## flhA Flagellar biosynthesis protein FlhA, Bacillus subtilis

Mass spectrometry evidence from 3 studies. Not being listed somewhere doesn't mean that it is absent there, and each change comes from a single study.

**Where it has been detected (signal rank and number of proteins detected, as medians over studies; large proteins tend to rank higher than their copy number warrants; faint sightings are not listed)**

- cultured cells: #730 of 1600 (2 studies, 480 to 980)
- pellicle biofilm: #1400 of 2500 (1 study)

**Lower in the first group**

- pellicle biofilm of Bacillus subtilis NCIB 3610 | 20 h vs 8 h of biofilm growth | 3.5× (n=3)
- pellicle biofilm of Bacillus subtilis NCIB 3610 | 32 h vs 8 h of biofilm growth | 3.6× (n=3)